== FUM1 (Fumarate hydratase, mitochondrial) in Saccharomyces cerevisiae ==

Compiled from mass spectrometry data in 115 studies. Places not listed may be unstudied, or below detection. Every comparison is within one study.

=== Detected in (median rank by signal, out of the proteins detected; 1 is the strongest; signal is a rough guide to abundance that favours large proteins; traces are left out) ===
  meiotic cells — rank 93 of 2600 (1 study)
  colonies — rank 97 of 2500 (1 study)
  cultured cells — rank 390 of 2800 (95 studies, middle half 240 to 460)
  yeast bread (Triticum aestivum with Saccharomyces cerevisiae) — rank 600 of 1400 (1 study)

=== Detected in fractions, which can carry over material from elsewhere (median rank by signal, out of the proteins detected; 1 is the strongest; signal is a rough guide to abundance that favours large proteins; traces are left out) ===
  cultured cells, mitochondria — rank 51 of 2600 (7 studies, 25 to 210)
  cultured cells, crude membranes — rank 200 of 3500 (1 study)
  cultured cells, 3,000 g pellet — rank 440 of 3900 (1 study)
  cultured cells, 1,000 g pellet — rank 450 of 3900 (1 study)
  cultured cells, soluble fraction — rank 380 of 2700 (3 studies, 360 to 490)
  cultured cells, vacuoles — rank 340 of 2000 (2 studies, 290 to 390)
  cultured cells, nucleus — rank 480 of 3400 (2 studies, 400 to 570)
  cultured cells, insoluble fraction — rank 780 of 2800 (1 study)
  cultured cells, chromatin — rank 990 of 4300 (2 studies, 790 to 1200)
  cultured cells, vacuolar membrane — rank 780 of 2600 (1 study)
  cultured cells, 6,000 g pellet — rank 960 of 4000 (1 study)
  cultured cells, cytosol — rank 780 of 2600 (1 study)

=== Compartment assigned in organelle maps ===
  mitochondrion — yeast cells

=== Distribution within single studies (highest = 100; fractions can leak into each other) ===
  fractions of cultured cells: crude membranes 100, whole 95, carbonate-washed membranes 15, ER membranes, Rtn1 immunoisolation 14
  fractions of cultured cells: 100 kDa filter retentate 100, 50 kDa filter retentate 38, 30 kDa filter retentate 12
  fractions of cultured cells: 3,000 g pellet 100, 1,000 g pellet 89, 6,000 g pellet 31, cytosol 25, down to 12,000 g pellet 8

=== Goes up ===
  wild-type Saccharomyces cerevisiae cells grown in SCD medium | tunicamycin (4 h) vs untreated | 1.7× (n=4)
  Saccharomyces cerevisiae cells | 42 °C for 60 min vs 25 °C, Hsf1-depleted Msn2/4-deleted cells | 1.6× (n=3)
  Saccharomyces cerevisiae cells | 37 °C for 60 min vs 25 °C, Hsf1-depleted Msn2/4-deleted cells | 1.7× (n=3)
  Saccharomyces cerevisiae cells | Hsf1 depletion with Msn2/Msn4 deletion vs wild type, at 37 °C for 60 min | 1.6× (n=3)
  Saccharomyces cerevisiae whole-cell lysates from liquid culture | 48 h vs 24 h of growth, wild type | 2× (n=4)
  clarified lysate of Saccharomyces cerevisiae BY4742 cells from log-phase culture | desiccated and rehydrated soluble fraction vs total lysate | 1.6× (n=3)
  Saccharomyces cerevisiae cells | ethanol vs glucose as carbon source, wild type | 6.3× (n=4)
  whole cells of Saccharomyces cerevisiae strain BY4741 | oleate vs glucose as carbon source | 2.6× (n=4)

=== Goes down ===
  Saccharomyces cerevisiae chemostat cultures at dilution rate 0.2 per hour | nitrogen limitation (C/N 30) vs carbon limitation | 1.7× (n=2)
  Saccharomyces cerevisiae chemostat cultures at dilution rate 0.2 per hour | nitrogen limitation (C/N 50) vs carbon limitation | 2.7× (n=2)
  Saccharomyces cerevisiae chemostat cultures at dilution rate 0.2 per hour | nitrogen limitation (C/N 115) vs carbon limitation | 3.7× (n=2)
  BY4741 yeast cells | NatA knockout vs wild type, both grown on glycerol | 1.7× (n=3)
  Saccharomyces cerevisiae cells | 2 h recovery vs YPE growth, wild type | 2× (n=3)

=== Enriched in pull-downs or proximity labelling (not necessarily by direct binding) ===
  Psd1-His containing complexes from mitochondria of Saccharomyces cerevisiae | Psd1-His vs untagged wild type | 6.7× (n=4)
  streptavidin pull-downs of biotinylated proteins from isolated mitochondria of Saccharomyces cerevisiae | intermembrane space APEX vs no APEX, wild type | 4.2× (n=4)

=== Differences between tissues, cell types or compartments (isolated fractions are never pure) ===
  high-speed sedimentation fractions of cross-linked lysate of Saccharomyces cerevisiae cells expressing Myc-tagged Tpk3 | pellet vs supernatant fraction, unstressed | 4.1× lower (n=3)
  Saccharomyces cerevisiae cells expressing Elo3 bait grown in SCD complete medium | Elo3-isolated ER membranes vs whole cell lysate | 3.3× lower (n=3)
  Saccharomyces cerevisiae cells expressing Rtn1 bait grown in SCD complete medium | Rtn1-isolated ER membranes vs whole cell lysate | 2.9× lower (n=3)

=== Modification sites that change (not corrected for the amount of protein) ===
  T122 phosphorylation (P08417): Saccharomyces cerevisiae BY4741 cells | starvation vs exponential growth | 3.8× higher (n=2)